Title: Ggnbp1 Gametogenetin-binding protein 1, Mus musculus [Q6K1E7]

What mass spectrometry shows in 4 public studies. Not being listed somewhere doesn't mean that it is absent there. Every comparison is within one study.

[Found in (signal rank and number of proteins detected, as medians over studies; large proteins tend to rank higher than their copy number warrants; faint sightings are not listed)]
- round spermatids  #2300 of 7000 (1 study)
- cerebral cortex  #4000 of 6800 (1 study)
- testis  #4100 of 7200 (2 studies, 3500 to 4700)